2-Aminonicotinic acid

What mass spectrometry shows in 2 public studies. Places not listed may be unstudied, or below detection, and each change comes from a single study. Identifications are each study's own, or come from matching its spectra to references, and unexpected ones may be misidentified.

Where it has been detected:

blood serum (Homo sapiens)  2 studies
urine (Homo sapiens)  1 study

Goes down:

gallstone disease with Liver-Gallbladder Damp-Heat syndrome vs healthy, in serum of adult humans with gallstone disease vs serum of adult humans: 1.9-fold (n=28)